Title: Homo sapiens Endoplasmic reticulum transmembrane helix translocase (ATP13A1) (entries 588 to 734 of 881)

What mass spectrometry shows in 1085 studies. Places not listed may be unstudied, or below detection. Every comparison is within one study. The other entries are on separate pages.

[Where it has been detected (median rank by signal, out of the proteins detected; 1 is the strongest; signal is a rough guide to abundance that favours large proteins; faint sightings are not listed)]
- pelvis  no. 2800 of 5400 (1 study)
- heart left ventricle  no. 3200 of 6800 (2 studies, 3000 to 3300)
- skull  no. 2500 of 4200 (2 studies, 2300 to 2700)
- CCRF-CEM cells  no. 2300 of 3600 (1 study)
- iPSC-derived midbrain dopaminergic neurons  no. 3200 of 6800 (2 studies, 1800 to 4600)
- 451Lu cells  no. 2400 of 4000 (1 study)
- SW480 and SW620 cells  no. 2300 of 3700 (1 study)
- AC16 cells  no. 3200 of 6500 (2 studies, 2900 to 3500)
- HSC-6 cells  no. 2200 of 3200 (1 study)
- HUVEC-CS cells  no. 3100 of 5900 (1 study)
- SU.86.86 cells  no. 3600 of 7900 (1 study)
- HK-2 cells (Homo sapiens with Severe acute respiratory syndrome coronavirus 2)  no. 2600 of 4300 (1 study)
- germinal vesicle oocytes  no. 3100 of 6000 (1 study)
- urinary bladder  no. 2700 of 4600 (1 study)
- carotid atherosclerotic plaque  no. 2700 of 4400 (1 study)
- neural progenitor cells  no. 3500 of 7300 (3 studies, 2500 to 3900)
- A375R cells  no. 3100 of 5600 (1 study)
- stem cell-derived cardiomyocyte aggregates  no. 2600 of 4000 (1 study)
- temporal cortex  no. 2800 of 4800 (2 studies, 2700 to 3000)
- umbilical vein endothelial cells  no. 3200 of 5900 (3 studies, 2800 to 3600)
- EGI-1 cells  no. 3100 of 5800 (1 study)
- NCI-H292 cells  no. 3200 of 6000 (1 study)
- ChiPS4 cells  no. 2600 of 3900 (1 study)
- SK-MEL-239 cells  no. 2800 of 4700 (1 study)
- 2-cell embryo  no. 3300 of 6100 (1 study)
- right atrium  no. 3000 of 5200 (2 studies, 2600 to 3400)
- cardiac organoids  no. 3100 of 5200 (2 studies, 2600 to 3500)
- left ventricle  no. 3500 of 6700 (2 studies)
- rectal cancer  no. 2700 of 4000 (1 study)
- T2 cells  no. 3000 of 4700 (1 study)
- skeletal muscle  no. 3100 of 4900 (2 studies, 2800 to 3300)
- KURAMOCHI cells  no. 3100 of 5100 (1 study)
- UM-UC-3 cells  no. 3200 of 5200 (1 study)
- U2OS cells  no. 3900 of 7600 (7 studies, 2100 to 5300)
- SEM cells  no. 4000 of 8100 (1 study)
- OVCAR-8 cells  no. 3600 of 6300 (2 studies, 3000 to 4100)
- AC16 cells (Homo sapiens with Severe acute respiratory syndrome coronavirus 2)  no. 3000 of 4400 (1 study)
- QBI-293 cells  no. 3800 of 7000 (1 study)
- A431 cells  no. 3600 of 6200 (2 studies, 2800 to 4400)
- BLM cells  no. 4000 of 7700 (1 study)
- NIH:OVCAR-3 cells  no. 3200 of 4900 (1 study)
- DU145 cells  no. 3600 of 6200 (2 studies, 3500 to 3700)
- 143B cells  no. 3100 of 4500 (1 study)
- substantia nigra  no. 3300 of 5000 (2 studies, 3200 to 3400)
- left atrium  no. 3400 of 5300 (1 study)
- cerebral cortex  no. 3500 of 5600 (3 studies, 2200 to 3600)
- mammary xenograft tumor (Homo sapiens with Mus musculus)  no. 4300 of 8100 (1 study)
- HaCaT cells  no. 4400 of 8400 (3 studies, 3600 to 4500)
- NCI-H2030 cells  no. 4300 of 7900 (1 study)
- iPSC-derived midbrain progenitor cells  no. 4000 of 6700 (1 study)
- lymphoma cell lines  no. 4700 of 9100 (1 study)
- HaCaT cells (Homo sapiens with Human alphaherpesvirus 1)  no. 4000 of 6600 (1 study)
- interventricular septum  no. 3800 of 5400 (1 study)
- HEL cells  no. 3800 of 5500 (1 study)
- H441 cells  no. 4700 of 7700 (2 studies, 4400 to 5100)
- myocardium  no. 4200 of 6000 (1 study)

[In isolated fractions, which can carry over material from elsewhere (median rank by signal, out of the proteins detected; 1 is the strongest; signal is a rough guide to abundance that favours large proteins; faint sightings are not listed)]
- retinal pigment epithelium, mitochondria-enriched fraction  no. 100 of 4100 (1 study)
- HEK293T cells, REEP5-positive ER membrane vesicles  no. 120 of 3700 (1 study)
- metastatic melanoma tissue, extracellular vesicles  no. 250 of 6000 (1 study)
- Ewing sarcoma xenograft tumors, plasma membrane (Homo sapiens with Mus musculus)  no. 150 of 1800 (1 study)
- Caco-2 cells, membranes  no. 220 of 2600 (1 study)
- lung adenocarcinoma cell lines, membranes  no. 210 of 2200 (1 study)
- plasma cells, cell surface  no. 270 of 3500 (1 study)
- PC-3 cells, membranes  no. 320 of 4600 (1 study)
- HepG2 cells, mitochondria  no. 200 of 1700 (1 study)
- MOLM-13 cells, mitochondria  no. 220 of 2100 (1 study)
- SHEP21N cells, membranes  no. 280 of 3200 (1 study)
- RPE1 cells, chromatin  no. 350 of 4600 (1 study)
- PNT2 cells, membranes  no. 310 of 3000 (1 study)
- myeloma cell lines, cell surface  no. 180 of 850 (1 study)
- K562 cells, mitochondria  no. 360 of 3100 (1 study)
- SK-BR-3 cells, membranes  no. 330 of 2500 (1 study)
- fibroblasts, organelles  no. 540 of 6700 (1 study)
- MRC-5 cells, membranes  no. 350 of 2800 (1 study)
- HUVEC, extracellular matrix deposit  no. 280 of 1700 (1 study)
- fibroblasts, organelles (Homo sapiens with Murine respirovirus)  no. 560 of 6700 (1 study)
- HEK293T cells, SEC61b-positive ER membrane vesicles  no. 290 of 1700 (1 study)
- adipocytes, mitochondria  no. 320 of 2000 (1 study)
- L363 cells, cell surface  no. 390 of 3000 (1 study)
- glioblastoma cells, mitochondria-associated membranes  no. 650 of 7500 (1 study)
- fibroblasts, nucleus  no. 630 of 6600 (1 study)
- fibroblasts, nucleus (Homo sapiens with Murine respirovirus)  no. 660 of 6600 (1 study)
- SH-SY5Y cells, mitochondria  no. 440 of 3000 (1 study)
- NBL-S cells, plasma membrane  no. 570 of 4800 (1 study)
- NB-EBC1 cells, plasma membrane  no. 590 of 5000 (1 study)
- HEK293T cells, microsomes  no. 680 of 6400 (1 study)
- myeloma plasma cells, cell surface  no. 380 of 2000 (1 study)
- SH-SY5Y cells, plasma membrane  no. 630 of 4600 (1 study)
- Huh7 cells, cytoplasm  no. 710 of 5700 (1 study)
- HCT116 cells, membranes  no. 490 of 2400 (1 study)
- SK-N-AS cells, plasma membrane  no. 680 of 4400 (1 study)
- rhabdomyosarcoma cells, membranes  no. 700 of 4500 (1 study)
- myoblasts, membranes  no. 600 of 3000 (1 study)
- HEK293 cells, mitochondria  no. 790 of 5200 (4 studies, 670 to 1900)
- THP-1 macrophages, lipid droplets  no. 450 of 1600 (1 study)
- KBM-7 cells, chromatin  no. 640 of 3200 (1 study)
- SK-N-BE(2)-C cells, plasma membrane  no. 820 of 4900 (1 study)
- RPMI 8226 cells, cell surface  no. 680 of 3400 (1 study)
- neuroblastoma xenograft, plasma membrane  no. 840 of 4300 (1 study)
- MM.1S cells, cell surface  no. 720 of 2900 (1 study)
- AMO-1 cells, cell surface  no. 750 of 3000 (2 studies, 650 to 860)
- HEK293 cells, chromatin  no. 930 of 4500 (1 study)
- A549 cells, early endosomes (Homo sapiens with Influenza A virus)  no. 1200 of 7400 (1 study)
- glomerulus, cellular fraction  no. 680 of 2300 (1 study)
- Kelly cells, plasma membrane  no. 840 of 3400 (1 study)
- HCT116 cells, nucleus  no. 910 of 3700 (2 studies, 780 to 1000)
- angular gyrus, sarkosyl-insoluble fraction  no. 1300 of 7500 (1 study)
- pancreatic cancer cell lines, cell surface  no. 960 of 3600 (1 study)
- IMR-90 cells, insoluble fraction  no. 1400 of 7300 (1 study)
- NLF cells, plasma membrane  no. 1100 of 4300 (1 study)
- cerebral cortex, synaptoneurosomes  no. 1200 of 5400 (1 study)
- engineered vascular tissue, ECM-enriched extract (guanidine)  no. 1500 of 7800 (1 study)
- iPSC-derived cardiac fibroblast matrix, decellularized extracellular matrix  no. 1300 of 5700 (1 study)
- engineered vascular tissue, soluble extract  no. 1600 of 8100 (1 study)
- A549 cells, late endosomes (Homo sapiens with Influenza A virus)  no. 1500 of 7200 (1 study)
- NGP cells, plasma membrane  no. 1300 of 5500 (1 study)
- HEK293 cells, soluble fraction  no. 1200 of 4300 (1 study)
- naive pluripotent stem cells, chromatin  no. 1500 of 5600 (1 study)
- cerebral cortex, microvessels  no. 1800 of 6100 (1 study)

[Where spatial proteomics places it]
- endoplasmic reticulum  MRC-5 cells, fibroblasts, HFFF2 cells, U2OS cells, liver, HEK293 cells, SGBS adipocytes, THP-1 cells, iNeurons, CFBE41o- cells, A549 cells

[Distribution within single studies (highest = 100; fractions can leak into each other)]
- hCMEC/D3 cells crude membranes 100, HBMEC/ciB cells crude membranes 85, HBMEC/ciB cells plasma membrane 61, hCMEC/D3 cells plasma membrane 47
- HCC1187 cells 100, MCF7 cells 91, HCC70 cells 69, HCC1954 cells 69, down to HCC1937 cells 57
- RKO cells 100, induced pluripotent stem cells 94, HT-29 cells 58
- EOL-1 cells 100, OCI-AML5 cells 92, MOLM-13 cells 89, MM1 cells 89, down to UT-7 cells 19
- TT cells 100, KYSE-270 cells 51, COR-L24 cells 44, SU.86.86 cells 37
- fractions of trophectoderm stem cells: nanovesicles 100, whole 23
- SK-N-AS cells 100, Jurkat cells 50, HEK293T cells 23, CAL-33 cells 20
- RPE1 cells 100, HCT116 cells 66, HEK293T cells 47, U2OS cells 22
- Huh7 cells 100, Hep3B cells 76, HepG2 cells 68, SNU-182 cells 66, down to HLE cells 22
- NCI-H1975 cells 100, MCF7 cells 95, SK-MEL-2 cells 89, SK-MEL-147 cells 72, down to A431 cells 10
- MIA PaCa-2 cells 100, AsPC-1 cells 86, Panc 10.05 cells 85, HPAC cells 84, down to PANC-1 cells 15
- HepG2 cells 100, A549 cells 94, LNCaP cells 94, K562 cells 68, down to U2OS cells 6
- Huh7 cells 100, Hep3B cells 76, HepG2 cells 68, SNU-182 cells 66, down to HLE cells 21
- OVSAHO cells 100, IGROV1 cells 77, SK-OV-3 cells 75, CaOV3 cells 67, down to JHOC-5 cells 26
- MOLM-16 cells 100, NOMO-1 cells 94, K562 cells 46
- fractions of HEK293T cells: REEP5-positive ER membrane vesicles 100, microsomes 12, whole 5
- fractions of HEK293T cells: SEC61b-positive ER membrane vesicles 100, microsomes 16, whole 7
- fractions of MDA-MB-231 cells: motile vesicles 100, blebbisomes 82, large extracellular vesicles 51, small extracellular vesicles 5

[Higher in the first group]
- 6 Gy irradiation (48 h) vs untreated, in PBRM1 knockout cells [human 1BR3-hTERT immortalized fibroblasts]: 1.5-fold (n=2)
- 22Rv1 prostate cancer cells vs benign RWPE-1 cells, both in MEM [human 22Rv1 prostate cancer cells vs human RWPE-1 benign prostate epithelial cells]: 2-fold (n=3)
- PRDX6 knockdown vs control siRNA [human A549 lung carcinoma cells]: 1.6-fold (n=3)
- adrenocortical tumour vs normal adrenal tissue [adrenal gland tissue from children]: 1.5-fold (n=32)
- ulcerative colitis affected area vs control [ascending colon biopsies from pediatric patients]: 2.5-fold (n=30)
- osteogenic induction for 14 days vs growth medium (day 0), mock control cells [human ASC/TERT1 adipose-derived mesenchymal stem cells carrying an empty vector]: 2.4-fold (n=3)
- EBV infection (4 days) vs uninfected [primary B cells isolated from human peripheral blood and cultured]: 1.4-fold (n=3)
- EBV infection (7 days) vs uninfected [primary B cells isolated from human peripheral blood and cultured]: 1.4-fold (n=3)
- EBV infection (14 days) vs uninfected [primary B cells isolated from human peripheral blood and cultured]: 1.8-fold (n=3)